## BCAM1926, CBS domain-containing protein, Burkholderia cenocepacia

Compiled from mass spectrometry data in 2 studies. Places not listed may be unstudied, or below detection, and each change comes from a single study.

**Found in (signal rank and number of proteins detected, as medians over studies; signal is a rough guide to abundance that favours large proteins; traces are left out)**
cultured cells  rank 540 of 2200 (2 studies, 460 to 610)

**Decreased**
Burkholderia cenocepacia K56-2 whole cells grown in LB | pglL deletion vs wild type | 1.6-fold (n=5)
Burkholderia cenocepacia K56-2 whole cells grown in LB | OGC deletion vs wild type | 1.8-fold (n=5)
Burkholderia cenocepacia K56-2 whole cells grown in LB | pglL and OGC double deletion vs wild type | 1.5-fold (n=5)